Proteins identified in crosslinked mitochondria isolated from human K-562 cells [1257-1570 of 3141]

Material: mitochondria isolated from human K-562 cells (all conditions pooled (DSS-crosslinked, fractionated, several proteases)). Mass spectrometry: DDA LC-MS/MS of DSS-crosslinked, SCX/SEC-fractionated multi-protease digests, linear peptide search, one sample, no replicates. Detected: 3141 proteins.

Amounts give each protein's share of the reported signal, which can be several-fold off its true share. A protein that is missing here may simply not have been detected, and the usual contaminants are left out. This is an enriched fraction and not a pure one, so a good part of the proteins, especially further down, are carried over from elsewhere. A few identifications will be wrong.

rank	gene	accession	description	share (ppm)	annotated in
1257	NEDD9	Q14511	Enhancer of filamentation 1	38	cytoplasm and cell cortex
1258	MRPL20	Q9BYC9	Large ribosomal subunit protein bL20m	37	mitochondrion
1259	SLC38A5	Q8WUX1	Sodium-coupled neutral amino acid transporter 5	37	cell membrane
1260	RAB6A	P20340	Ras-related protein Rab-6A	37	Golgi and cytoplasmic vesicle
1261	NHSL3	Q9P206	NHS-like protein 3	37	
1262	DEGS1	O15121	Sphingolipid delta(4)-desaturase DES1	37	mitochondrion and endoplasmic reticulum
1263	PRKDC	P78527	DNA-dependent protein kinase catalytic subunit	37	nucleus and nucleolus
1264	SYTL4	Q96C24	Synaptotagmin-like protein 4	37	membrane and cell membrane
1265	HMGCL	P35914	Hydroxymethylglutaryl-CoA lyase, mitochondrial	37	mitochondrion and peroxisome
1266	TM9SF2	Q99805	Transmembrane 9 superfamily member 2	37	endosome membrane and Golgi
1267	EHD4	Q9H223	EH domain-containing protein 4	37	early endosome membrane and recycling endosome membrane
1268	MAPRE1	Q15691	Microtubule-associated protein RP/EB family member 1	37	cytoplasm and cytoskeleton
1269	ATPAF2	Q8N5M1	ATP synthase mitochondrial F1 complex assembly factor 2	36	mitochondrion
1270	TMEM192	Q8IY95	Transmembrane protein 192	36	lysosome and late endosome
1271	TDRKH	Q9Y2W6	Tudor and KH domain-containing protein	36	cytoplasm and mitochondrion
1272	SPARC	P09486	SPARC	36	secreted and extracellular space
1273	GRPEL2	Q8TAA5	GrpE protein homolog 2, mitochondrial	36	mitochondrion
1274	NME3	Q13232	Nucleoside diphosphate kinase 3	36	mitochondrion and cytoplasm
1275	ATIC	P31939	Bifunctional purine biosynthesis protein ATIC	36	cytoplasm and cytosol
1276	TBCA	O75347	Tubulin-specific chaperone A	36	cytoplasm and cytoskeleton
1277	UQCR10	Q9UDW1	Cytochrome b-c1 complex subunit 9	36	mitochondrion
1278	TOR3A	Q9H497	Torsin-3A	36	cytoplasm and endoplasmic reticulum
1279	DDX39B	Q13838	Spliceosome RNA helicase DDX39B	36	nucleus and cytoplasm
1280	ECSIT	Q9BQ95	Evolutionarily conserved signaling intermediate in Toll pathway, mitochondrial	35	cytoplasm and nucleus
1281	ARF6	P62330	ADP-ribosylation factor 6	35	cytoplasm and cytosol
1282	PEX13	Q92968	Peroxisomal membrane protein PEX13	35	peroxisome
1283	EPHX1	P07099	Epoxide hydrolase 1	35	microsome membrane and endoplasmic reticulum
1284	LAMTOR3	Q9UHA4	Ragulator complex protein LAMTOR3	35	late endosome membrane
1285	NRAS	P01111	GTPase NRas	35	cell membrane and Golgi
1286	TMTC3	Q6ZXV5	Protein O-mannosyl-transferase TMTC3	35	membrane and endoplasmic reticulum
1287	LACTB	P83111	Serine beta-lactamase-like protein LACTB, mitochondrial	35	mitochondrion
1288	EDC4	Q6P2E9	Enhancer of mRNA-decapping protein 4	35	cytoplasm and p-body
1289	ARMC10	Q8N2F6	Armadillo repeat-containing protein 10	35	endoplasmic reticulum and mitochondrion
1290	RNF5	Q99942	E3 ubiquitin-protein ligase RNF5	34	cell membrane and mitochondrion
1291	PIP4K2A	P48426	Phosphatidylinositol 5-phosphate 4-kinase type-2 alpha	34	cell membrane and nucleus
1292	STX12	Q86Y82	Syntaxin-12	34	endosome membrane and Golgi
1293	BTN2A1	Q7KYR7	Butyrophilin subfamily 2 member A1	34	membrane
1294	HINT3	Q9NQE9	Adenosine 5'-monophosphoramidase HINT3	34	cytoplasm and nucleus
1295	TBC1D10B	Q4KMP7	TBC1 domain family member 10B	34	cytoplasm and cell membrane
1296	GOSR2	O14653	Golgi SNAP receptor complex member 2	34	Golgi and endoplasmic reticulum
1297	HNRNPU	Q00839	Heterogeneous nuclear ribonucleoprotein U	34	nucleus and chromosome
1298	C6orf120	Q7Z4R8	UPF0669 protein C6orf120	34	secreted
1299	HMGA1	P17096	High mobility group protein HMG-I/HMG-Y	34	nucleus and chromosome
1300	NPIPB3/NPIPB5/NPIPB4/…	Q92617	Nuclear pore complex-interacting protein family member B3	34	membrane
1301	PLBD2	Q8NHP8	Putative phospholipase B-like 2	34	lysosome
1302	RPS15A	P62244	Small ribosomal subunit protein uS8	34	cytoplasm and nucleus
1303	ZDHHC5	Q9C0B5	Palmitoyltransferase ZDHHC5	34	cell membrane and synapse
1304	SLC44A1	Q8WWI5	Choline transporter-like protein 1	34	cell membrane and mitochondrion
1305	ILF3	Q12906	Interleukin enhancer-binding factor 3	34	nucleus and nucleolus
1306	ACAD8	Q9UKU7	Isobutyryl-CoA dehydrogenase, mitochondrial	34	mitochondrion
1307	EMC3	Q9P0I2	ER membrane protein complex subunit 3	34	endoplasmic reticulum
1308	SYNJ2BP	P57105	Synaptojanin-2-binding protein	33	mitochondrion
1309	GTPBP8	Q8N3Z3	GTP-binding protein 8	33	
1310	GNA13	Q14344	Guanine nucleotide-binding protein subunit alpha-13	33	cell membrane and melanosome
1311	ATP11C	Q8NB49	Phospholipid-transporting ATPase IG	33	cell membrane and endoplasmic reticulum
1312	ADGRE5	P48960	Adhesion G protein-coupled receptor E5	33	cell membrane and secreted
1313	AFG1L	Q8WV93	AFG1-like ATPase	33	mitochondrion
1314	SNAPIN	O95295	SNARE-associated protein Snapin	33	membrane and cytoplasm
1315	SCAMP3	O14828	Secretory carrier-associated membrane protein 3	33	membrane
1316	BLVRB	P30043	Flavin reductase (NADPH)	33	cytoplasm
1317	PEBP1	P30086	Phosphatidylethanolamine-binding protein 1	33	cytoplasm
1318	OMA1	Q96E52	Metalloendopeptidase OMA1, mitochondrial	32	mitochondrion
1319	VTI1B	Q9UEU0	Vesicle transport through interaction with t-SNAREs homolog 1B	32	early endosome membrane and late endosome membrane
1320	RMC1	Q96DM3	Regulator of MON1-CCZ1 complex	32	lysosome and late endosome membrane
1321	MIA2	Q96PC5	Melanoma inhibitory activity protein 2	32	endoplasmic reticulum
1322	PLD1	Q13393	Phospholipase D1	32	cytoplasm and perinuclear region
1323	MTRF1	O75570	Peptide chain release factor 1, mitochondrial	32	mitochondrion
1324	SCN10A	Q9Y5Y9	Sodium channel protein type 10 subunit alpha	32	cell membrane
1325	MBOAT7	Q96N66	Membrane-bound acylglycerophosphatidylinositol O-acyltransferase MBOAT7	32	endoplasmic reticulum
1326	MON1B	Q7L1V2	Vacuolar fusion protein MON1 homolog B	32	
1327	FAM210A	Q96ND0	Protein FAM210A	32	membrane and mitochondrion
1328	UQCC3	Q6UW78	Ubiquinol-cytochrome-c reductase complex assembly factor 3	32	mitochondrion
1329	PCBP1	Q15365	Poly(rC)-binding protein 1	32	nucleus and cytoplasm
1330	TTC17	Q96AE7	Tetratricopeptide repeat protein 17	32	cytoplasm and cell membrane
1331	DDX3X/DDX3Y	O00571	ATP-dependent RNA helicase DDX3X	32	cell membrane and nucleus
1332	PIGK	Q92643	GPI-anchor transamidase	32	endoplasmic reticulum
1333	CISD3	P0C7P0	CDGSH iron-sulfur domain-containing protein 3, mitochondrial	31	mitochondrion
1334	PET100	P0DJ07	Protein PET100 homolog, mitochondrial	31	membrane and mitochondrion
1335	LRCH4	O75427	Leucine-rich repeat and calponin homology domain-containing protein 4	31	cell membrane
1336	ARHGAP17	Q68EM7	Rho GTPase-activating protein 17	31	membrane and cytoplasm
1337	GDF15	Q99988	Growth/differentiation factor 15	31	secreted
1338	TLN1	Q9Y490	Talin-1	31	cell projection and ruffle membrane
1339	EIF4H	Q15056	Eukaryotic translation initiation factor 4H	31	cytoplasm and perinuclear region
1340	GRK6	P43250	G protein-coupled receptor kinase 6	31	membrane
1341	BAIAP2	Q9UQB8	BAR/IMD domain-containing adapter protein 2	31	cytoplasm and membrane
1342	SEPTIN5	Q99719	Septin-5	31	cytoplasm and cytoskeleton
1343	COQ7	Q99807	NADPH-dependent 3-demethoxyubiquinone 3-hydroxylase, mitochondrial	31	mitochondrion and nucleus
1344	NME1	P15531	Nucleoside diphosphate kinase A	31	cytoplasm and nucleus
1345	DHX9	Q08211	ATP-dependent RNA helicase A	31	nucleus and nucleoplasm
1346	ANK1	P16157	Ankyrin-1	31	cytoplasm and cytoskeleton
1347	DYNC1H1	Q14204	Cytoplasmic dynein 1 heavy chain 1	31	cytoplasm and cytoskeleton
1348	TMEM259	Q4ZIN3	Membralin	30	endoplasmic reticulum
1349	TFCP2	Q12800	Alpha-globin transcription factor CP2	30	nucleus
1350	PIGG	Q5H8A4	GPI ethanolamine phosphate transferase 2, catalytic subunit	30	endoplasmic reticulum
1351	HNRNPD	Q14103	Heterogeneous nuclear ribonucleoprotein D0	30	nucleus and cytoplasm
1352	SFPQ	P23246	Splicing factor, proline- and glutamine-rich	30	nucleus and cytoplasm
1353	CYFIP1	Q7L576	Cytoplasmic FMR1-interacting protein 1	30	cytoplasm and perinuclear region
1354	YARS1	P54577	Tyrosine--tRNA ligase, cytoplasmic	30	cytoplasm and nucleus
1355	ZC3HAV1	Q7Z2W4	Zinc finger CCCH-type antiviral protein 1	30	cytoplasm and nucleus
1356	AIFM2	Q9BRQ8	Ferroptosis suppressor protein 1	30	lipid droplet and cell membrane
1357	WDR1	O75083	WD repeat-containing protein 1	30	cytoplasm and cytoskeleton
1358	TMEM30A	Q9NV96	Cell cycle control protein 50A	30	membrane and cell membrane
1359	RABL3	Q5HYI8	Rab-like protein 3	30	
1360	CHMP6	Q96FZ7	Charged multivesicular body protein 6	30	endomembrane system and endosome membrane
1361	TOR1A	O14656	Torsin-1A	30	endoplasmic reticulum and nucleus
1362	CARS2	Q9HA77	Probable cysteine--tRNA ligase, mitochondrial	30	mitochondrion
1363	NIF3L1	Q9GZT8	NIF3-like protein 1	29	cytoplasm and nucleus
1364	MTRF1L	Q9UGC7	Peptide chain release factor 1-like, mitochondrial	29	mitochondrion
1365	NUP155	O75694	Nuclear pore complex protein Nup155	29	nucleus and nuclear pore complex
1366	PCBP2	Q15366	Poly(rC)-binding protein 2	29	nucleus and cytoplasm
1367	HSPA4	P34932	Heat shock 70 kDa protein 4	29	cytoplasm
1368	SYVN1	Q86TM6	E3 ubiquitin-protein ligase synoviolin	29	endoplasmic reticulum
1369	CAD	P27708	Multifunctional protein CAD	29	cytoplasm and nucleus
1370	CCDC90B	Q9GZT6	Coiled-coil domain-containing protein 90B, mitochondrial	29	mitochondrion
1371	ARSA	P15289	Arylsulfatase A	29	endoplasmic reticulum and lysosome
1372	EIF2S3/EIF2S3B	P41091	Eukaryotic translation initiation factor 2 subunit 3	29	cytoplasm and cytosol
1373	CHST11	Q9NPF2	Carbohydrate sulfotransferase 11	28	Golgi
1374	MICU2	Q8IYU8	Calcium uptake protein 2, mitochondrial	28	mitochondrion
1375	GOLGA5	Q8TBA6	Golgin subfamily A member 5	28	Golgi
1376	TPI1	P60174	Triosephosphate isomerase	28	cytoplasm
1377	PDP2	Q9P2J9	[Pyruvate dehydrogenase [acetyl-transferring]]-phosphatase 2, mitochondrial	28	mitochondrion
1378	DIABLO	Q9NR28	Diablo IAP-binding mitochondrial protein	28	mitochondrion and cytoplasm
1379	PDSS2	Q86YH6	All trans-polyprenyl-diphosphate synthase PDSS2	28	mitochondrion
1380	FCGR2C/FCGR2B/FCGR2A	P31995	Low affinity immunoglobulin gamma Fc region receptor II-c	28	cytoplasm and cell membrane
1381	DHCR24	Q15392	Delta(24)-sterol reductase	28	endoplasmic reticulum and Golgi
1382	COA7	Q96BR5	Cytochrome c oxidase assembly factor 7	28	mitochondrion
1383	UBQLN1	Q9UMX0	Ubiquilin-1	28	cytoplasm and nucleus
1384	RAB11FIP1	Q6WKZ4	Rab11 family-interacting protein 1	28	recycling endosome and cytoplasmic vesicle
1385	CYRIB	Q9NUQ9	CYFIP-related Rac1 interactor B	28	membrane and mitochondrion
1386	RPL24	P83731	Large ribosomal subunit protein eL24	28	cytoplasm
1387	LMBRD1	Q9NUN5	Lysosomal cobalamin transport escort protein LMBD1	28	endoplasmic reticulum and lysosome
1388	PRSS21	Q9Y6M0	Testisin	28	cell membrane
1389	GOLGB1	Q14789	Golgin subfamily B member 1	27	Golgi
1390	EIF5B	O60841	Eukaryotic translation initiation factor 5B	27	cytoplasm
1391	LGALS8	O00214	Galectin-8	27	cytoplasmic vesicle and cytoplasm
1392	CARD19	Q96LW7	Caspase recruitment domain-containing protein 19	27	nucleus and endoplasmic reticulum
1393	PLA2G15	Q8NCC3	Lysosomal phospholipase A and acyltransferase	27	lysosome and secreted
1394	VMA22	Q96NT0	Vacuolar ATPase assembly protein VMA22	27	endosome and lysosome
1395	PI4K2A	Q9BTU6	Phosphatidylinositol 4-kinase type 2-alpha	27	Golgi and membrane raft
1396	RDX	P35241	Radixin	27	cell membrane and cytoplasm
1397	RIDA	P52758	2-iminobutanoate/2-iminopropanoate deaminase	27	cytoplasm and nucleus
1398	EFR3A	Q14156	Protein EFR3 homolog A	27	cell membrane and cytoplasm
1399	CACYBP	Q9HB71	Calcyclin-binding protein	27	nucleus and cytoplasm
1400	SPCS1	Q9Y6A9	Signal peptidase complex subunit 1	27	endoplasmic reticulum
1401	YIPF3	Q9GZM5	Protein YIPF3	27	cell membrane and cytoplasm
1402	TEX264	Q9Y6I9	Testis-expressed protein 264	27	endoplasmic reticulum and cytoplasmic vesicle
1403	PEX3	P56589	Peroxisomal biogenesis factor 3	27	peroxisome
1404	NIT1	Q86X76	Deaminated glutathione amidase	27	mitochondrion and cytoplasm
1405	PGAM1/PGAM2	P18669	Phosphoglycerate mutase 1	27	
1406	CENPF	P49454	Centromere protein F	27	cytoplasm and perinuclear region
1407	NFXL1	Q6ZNB6	NF-X1-type zinc finger protein NFXL1	27	membrane
1408	EXOC3	O60645	Exocyst complex component 3	27	cytoplasm and perinuclear region
1409	PLOD2	O00469	Procollagen-lysine,2-oxoglutarate 5-dioxygenase 2	27	rough endoplasmic reticulum membrane
1410	METTL17	Q9H7H0	Ribosome assembly protein METTL17, mitochondrial	26	mitochondrion
1411	MAVS	Q7Z434	Mitochondrial antiviral-signaling protein	26	mitochondrion and peroxisome
1412	NME6	O75414	Nucleoside diphosphate kinase 6	26	
1413	VPS13A	Q96RL7	Intermembrane lipid transfer protein VPS13A	26	mitochondrion and endoplasmic reticulum
1414	NUBPL	Q8TB37	Iron-sulfur cluster transfer protein NUBPL	26	mitochondrion
1415	YBEY	P58557	Endoribonuclease YbeY	26	nucleus
1416	UMPS	P11172	Uridine 5'-monophosphate synthase	26	
1417	G3BP1	Q13283	Ras GTPase-activating protein-binding protein 1	26	cytoplasm and cytosol
1418	YWHAB	P31946	14-3-3 protein beta/alpha	26	cytoplasm and melanosome
1419	ADGRV1	Q8WXG9	Adhesion G-protein coupled receptor V1	26	cell membrane and cell projection
1420	ATL3	Q6DD88	Atlastin-3	26	endoplasmic reticulum
1421	PTGS1	P23219	Prostaglandin G/H synthase 1	26	microsome membrane and endoplasmic reticulum
1422	SELENOF	O60613	Selenoprotein F	26	endoplasmic reticulum
1423	KEL	P23276	Kell blood group glycoprotein	26	cell membrane
1424	BST2	Q10589	Bone marrow stromal antigen 2	25	Golgi and cell membrane
1425	BPNT1	O95861	3'(2'),5'-bisphosphate nucleotidase 1	25	
1426	ACOT8	O14734	Acyl-coenzyme A thioesterase 8	25	peroxisome
1427	PGD	P52209	6-phosphogluconate dehydrogenase, decarboxylating	25	cytoplasm
1428	RPL26L1/RPL26	Q9UNX3	Ribosomal protein uL24-like	25	
1429	ERBIN	Q96RT1	Erbin	25	cell junction and hemidesmosome
1430	APLP2	Q06481	Amyloid beta precursor like protein 2	25	cell membrane and nucleus
1431	PRDX2	P32119	Peroxiredoxin-2	25	cytoplasm
1432	GPRIN1	Q7Z2K8	G protein-regulated inducer of neurite outgrowth 1	25	cell membrane and cell projection
1433	NECTIN2	Q92692	Nectin-2	25	cell membrane
1434	TARS1	P26639	Threonine--tRNA ligase 1, cytoplasmic	25	cytoplasm
1435	SEMA4C	Q9C0C4	Semaphorin-4C	25	postsynaptic density membrane and cytoplasmic vesicle
1436	GSTZ1	O43708	Maleylacetoacetate isomerase	25	cytoplasm
1437	CYB5A	P00167	Cytochrome b5	25	endoplasmic reticulum and microsome membrane
1438	LRRC8D	Q7L1W4	Volume-regulated anion channel subunit LRRC8D	25	cell membrane and endoplasmic reticulum
1439	RTN3	O95197	Reticulon-3	25	endoplasmic reticulum and Golgi
1440	FNDC3A	Q9Y2H6	Fibronectin type-III domain-containing protein 3A	25	Golgi
1441	ST7	Q9NRC1	Suppressor of tumorigenicity 7 protein	25	membrane
1442	ASPH	Q12797	Aspartyl/asparaginyl beta-hydroxylase	25	endoplasmic reticulum and sarcoplasmic reticulum membrane
1443	TPST2	O60704	Protein-tyrosine sulfotransferase 2	25	Golgi
1444	FIS1	Q9Y3D6	Mitochondrial fission 1 protein	25	mitochondrion and peroxisome
1445	GALNT5	Q7Z7M9	Polypeptide N-acetylgalactosaminyltransferase 5	25	Golgi
1446	QTRT1	Q9BXR0	Queuine tRNA-ribosyltransferase catalytic subunit 1	25	cytoplasm and mitochondrion
1447	PTK7	Q13308	Inactive tyrosine-protein kinase 7	25	membrane and cell junction
1448	PSMC3	P17980	26S proteasome regulatory subunit 6A	25	cytoplasm and nucleus
1449	PTPRS	Q13332	Receptor-type tyrosine-protein phosphatase S	24	cell membrane and cell projection
1450	HIP1R	O75146	Huntingtin-interacting protein 1-related protein	24	cytoplasm and perinuclear region
1451	CKB	P12277	Creatine kinase B-type	24	cytoplasm and cytosol
1452	MOCS1	Q9NZB8	Molybdenum cofactor biosynthesis protein 1	24	
1453	BAK1	Q16611	Bcl-2 homologous antagonist/killer	24	mitochondrion
1454	ITPR2	Q14571	Inositol 1,4,5-trisphosphate-gated calcium channel ITPR2	24	endoplasmic reticulum and cytoplasmic vesicle
1455	VPS13D	Q5THJ4	Intermembrane lipid transfer protein VPS13D	24	
1456	GGCX	P38435	Vitamin K-dependent gamma-carboxylase	24	endoplasmic reticulum
1457	RTCB	Q9Y3I0	RNA-splicing ligase RtcB homolog	24	nucleus and cytoplasm
1458	PRKAR1B	P31321	cAMP-dependent protein kinase type I-beta regulatory subunit	24	cell membrane
1459	ARL6IP5	O75915	PRA1 family protein 3	24	endoplasmic reticulum and cell membrane
1460	UNC80	Q8N2C7	Protein unc-80 homolog	24	cell membrane
1461	LGALS3BP	Q08380	Galectin-3-binding protein	24	secreted and extracellular space
1462	WDR83OS	Q9Y284	PAT complex subunit Asterix	24	endoplasmic reticulum
1463	TMX4	Q9H1E5	Thioredoxin-related transmembrane protein 4	24	nucleus and endoplasmic reticulum
1464	IDE	P14735	Insulin-degrading enzyme	24	cytoplasm and cytosol
1465	EPHX2	P34913	Bifunctional epoxide hydrolase 2	24	cytoplasm and peroxisome
1466	NECAP2	Q9NVZ3	Adaptin ear-binding coat-associated protein 2	24	cytoplasmic vesicle and clathrin-coated vesicle membrane
1467	ATP23	Q9Y6H3	Mitochondrial inner membrane protease ATP23 homolog	24	
1468	OXLD1	Q5BKU9	Oxidoreductase-like domain-containing protein 1	24	
1469	MATR3	P43243	Matrin-3	24	nucleus
1470	C2orf88	Q9BSF0	Small membrane A-kinase anchor protein	24	cell membrane
1471	ODR4	Q5SWX8	Protein odr-4 homolog	24	membrane
1472	SDHAF3	Q9NRP4	Succinate dehydrogenase assembly factor 3, mitochondrial	23	mitochondrion
1473	CMPK1	P30085	UMP-CMP kinase	23	nucleus and cytoplasm
1474	MACROH2A1	O75367	Core histone macro-H2A.1	23	nucleus and chromosome
1475	DIP2B	Q9P265	Disco-interacting protein 2 homolog B	23	cell projection and dendrite
1476	KDSR	Q06136	3-ketodihydrosphingosine reductase	23	endoplasmic reticulum
1477	HSP90AB2P	Q58FF8	Putative heat shock protein HSP 90-beta 2	23	cytoplasm
1478	DBT	P11182	Lipoamide acyltransferase component of branched-chain alpha-keto acid dehydrogenase complex, mitochondrial	23	mitochondrion
1479	FAM241A	Q8N8J7	Uncharacterized protein FAM241A	23	membrane
1480	ATP6AP1	Q15904	V-type proton ATPase subunit S1	23	endoplasmic reticulum and cytoplasmic vesicle
1481	WASHC5	Q12768	WASH complex subunit 5	23	cytoplasm and cytosol
1482	ACTR2	P61160	Actin-related protein 2	23	cytoplasm and cytoskeleton
1483	RPL19	P84098	Large ribosomal subunit protein eL19	23	cytoplasm
1484	CTSA	P10619	Lysosomal protective protein	23	lysosome
1485	UBR5	O95071	E3 ubiquitin-protein ligase UBR5	23	nucleus and cytoplasm
1486	MGST1	P10620	Microsomal glutathione S-transferase 1	23	endoplasmic reticulum and mitochondrion
1487	TCP1	P17987	T-complex protein 1 subunit alpha	23	cytoplasm and cytosol
1488	POGLUT1	Q8NBL1	Protein O-glucosyltransferase 1	23	endoplasmic reticulum
1489	RAB13	P51153	Ras-related protein Rab-13	23	cell membrane and cytoplasmic vesicle membrane
1490	ACP2	P11117	Lysosomal acid phosphatase	23	lysosome
1491	RPL38	P63173	Large ribosomal subunit protein eL38	23	cytoplasm
1492	RANBP1	P43487	Ran-specific GTPase-activating protein	23	
1493	NUS1	Q96E22	Dehydrodolichyl diphosphate synthase complex subunit NUS1	23	endoplasmic reticulum
1494	HSDL1	Q3SXM5	Inactive hydroxysteroid dehydrogenase-like protein 1	23	mitochondrion
1495	BCL2L11	O43521	Bcl-2-like protein 11	22	endomembrane system and mitochondrion
1496	VCL	P18206	Vinculin	22	cell membrane and cell junction
1497	MTNAP1	Q9BSJ5	Mitochondrial nucleoid-associated protein 1	22	mitochondrion
1498	FUCA2	Q9BTY2	Plasma alpha-L-fucosidase	22	secreted
1499	STX8	Q9UNK0	Syntaxin-8	22	membrane
1500	H1-2	P16403	Histone H1.2	22	nucleus and chromosome
1501	HIGD1A	Q9Y241	HIG1 domain family member 1A, mitochondrial	22	mitochondrion
1502	SSRP1	Q08945	FACT complex subunit SSRP1	22	nucleus and nucleolus
1503	SSR3	Q9UNL2	Translocon-associated protein subunit gamma	22	endoplasmic reticulum
1504	PPP1R9B	Q96SB3	Neurabin-2	22	cytoplasm and cytoskeleton
1505	AGRN	O00468	Agrin	22	secreted and extracellular space
1506	AIDA	Q96BJ3	Axin interactor, dorsalization-associated protein	22	
1507	RAB18	Q9NP72	Ras-related protein Rab-18	22	endoplasmic reticulum and Golgi
1508	SRSF3	P84103	Serine/arginine-rich splicing factor 3	22	nucleus and cytoplasm
1509	COPZ1	P61923	Coatomer subunit zeta-1	22	cytoplasm and Golgi
1510	PPTC7	Q8NI37	Protein phosphatase PTC7 homolog	22	mitochondrion
1511	TIMM10B	Q9Y5J6	Mitochondrial import inner membrane translocase subunit Tim10 B	22	mitochondrion
1512	TRPV2	Q9Y5S1	Transient receptor potential cation channel subfamily V member 2	22	cell membrane and cytoplasm
1513	RPA3	P35244	Replication protein A 14 kDa subunit	22	nucleus
1514	LEMD2	Q8NC56	LEM domain-containing protein 2	22	nucleus and cytoplasm
1515	MARCKSL1	P49006	MARCKS-related protein	22	cytoplasm and cytoskeleton
1516	MGST3	O14880	Glutathione S-transferase 3, mitochondrial	22	mitochondrion
1517	RPL39P5/RPL39	Q59GN2	Putative ribosomal protein eL39-like 5	22	
1518	G6PC3	Q9BUM1	Glucose-6-phosphatase 3	22	endoplasmic reticulum
1519	EEF1G	P26641	Elongation factor 1-gamma	21	
1520	DNM2	P50570	Dynamin-2	21	cytoplasm and cytoskeleton
1521	ATP11B	Q9Y2G3	Phospholipid-transporting ATPase IF	21	recycling endosome membrane and early endosome
1522	HNRNPC/HNRNPCL1/HNRNPCL2	P07910	Heterogeneous nuclear ribonucleoproteins C1/C2	21	nucleus
1523	CDC42SE1	Q9NRR8	CDC42 small effector protein 1	21	cytoplasm and cytoskeleton
1524	MTIF3	Q9H2K0	Translation initiation factor IF-3, mitochondrial	21	mitochondrion
1525	EHD2	Q9NZN4	EH domain-containing protein 2	21	cell membrane and membrane
1526	PTPRA	P18433	Receptor-type tyrosine-protein phosphatase alpha	21	cell membrane and cell junction
1527	MTFR1L	Q9H019	Mitochondrial fission regulator 1-like	21	mitochondrion
1528	ILF2	Q12905	Interleukin enhancer-binding factor 2	21	nucleus and nucleolus
1529	MCUR1	Q96AQ8	Mitochondrial calcium uniporter regulator 1	21	mitochondrion
1530	NEURL4	Q96JN8	Neuralized-like protein 4	21	cytoplasm and cytoskeleton
1531	ICAM5	Q9UMF0	Intercellular adhesion molecule 5	21	membrane
1532	ACLY	P53396	ATP-citrate synthase	21	cytoplasm and cytosol
1533	ANTKMT	Q9BQD7	Adenine nucleotide translocase lysine N-methyltransferase	21	mitochondrion
1534	AIMP1	Q12904	Aminoacyl tRNA synthase complex-interacting multifunctional protein 1	21	nucleus and cytoplasm
1535	SLC25A33	Q9BSK2	Solute carrier family 25 member 33	21	mitochondrion
1536	ECHDC1	Q9NTX5	Ethylmalonyl-CoA decarboxylase	21	cytoplasm and cytosol
1537	LMAN2L	Q9H0V9	VIP36-like protein	21	endoplasmic reticulum and Golgi
1538	H6PD	O95479	GDH/6PGL endoplasmic bifunctional protein	21	endoplasmic reticulum
1539	SDHAF4	Q5VUM1	Succinate dehydrogenase assembly factor 4, mitochondrial	21	mitochondrion
1540	DUS2	Q9NX74	tRNA-dihydrouridine(20) synthase [NAD(P)+]-like	21	cytoplasm and endoplasmic reticulum
1541	SLC25A36	Q96CQ1	Solute carrier family 25 member 36	21	mitochondrion
1542	ATP6V1F	Q16864	V-type proton ATPase subunit F	21	cytoplasmic vesicle and secretory vesicle
1543	SLC25A29	Q8N8R3	Mitochondrial basic amino acids transporter	21	mitochondrion
1544	DNASE2	O00115	Deoxyribonuclease-2-alpha	21	lysosome
1545	VPS4A	Q9UN37	Vacuolar protein sorting-associated protein 4A	21	late endosome membrane and midbody
1546	MTHFD2L	Q9H903	Bifunctional methylenetetrahydrofolate dehydrogenase/cyclohydrolase 2, mitochondrial	21	mitochondrion
1547	NPC2	P61916	NPC intracellular cholesterol transporter 2	21	secreted and endoplasmic reticulum
1548	CTSZ	Q9UBR2	Cathepsin Z	21	lysosome
1549	NEU1	Q99519	Sialidase-1	21	lysosome and cell membrane
1550	UQCC1	Q9NVA1	Ubiquinol-cytochrome c reductase complex assembly factor 1	21	mitochondrion and cytoplasmic vesicle
1551	TMEM165	Q9HC07	Putative divalent cation/proton antiporter TMEM165	21	Golgi
1552	MAP1LC3B/MAP1LC3B2	Q9GZQ8	Microtubule-associated protein 1 light chain 3 beta	20	cytoplasmic vesicle and autophagosome membrane
1553	MPC1	Q9Y5U8	Mitochondrial pyruvate carrier 1	20	mitochondrion
1554	FADS1	O60427	Acyl-CoA (8-3)-desaturase	20	endoplasmic reticulum and mitochondrion
1555	MPV17L2	Q567V2	Mpv17-like protein 2	20	membrane and mitochondrion
1556	APOL2	Q9BQE5	Apolipoprotein L2	20	cytoplasm
1557	PPM1F	P49593	Protein phosphatase 1F	20	
1558	SLC35F6	Q8N357	Solute carrier family 35 member F6	20	mitochondrion and lysosome
1559	H3C1/H3-4	P68431	Histone H3.1	20	nucleus and chromosome
1560	LMF2	Q9BU23	Lipase maturation factor 2	20	endoplasmic reticulum
1561	YWHAQ	P27348	14-3-3 protein theta	20	cytoplasm
1562	ERMP1	Q7Z2K6	Endoplasmic reticulum metallopeptidase 1	20	endoplasmic reticulum
1563	RPS12	P25398	Small ribosomal subunit protein eS12	20	cytoplasm and nucleus
1564	MRPS21	P82921	Small ribosomal subunit protein bS21m	20	mitochondrion
1565	LAMB1	P07942	Laminin subunit beta-1	20	secreted and extracellular space
1566	RINT1	Q6NUQ1	RAD50-interacting protein 1	20	cytoplasm and endoplasmic reticulum
1567	COQ3	Q9NZJ6	Ubiquinone biosynthesis O-methyltransferase, mitochondrial	20	mitochondrion
1568	NME4	O00746	Nucleoside diphosphate kinase, mitochondrial	20	mitochondrion
1569	DHRS7B	Q6IAN0	Dehydrogenase/reductase SDR family member 7B	20	endoplasmic reticulum
1570	GM2A	P17900	Ganglioside GM2 activator	20	lysosome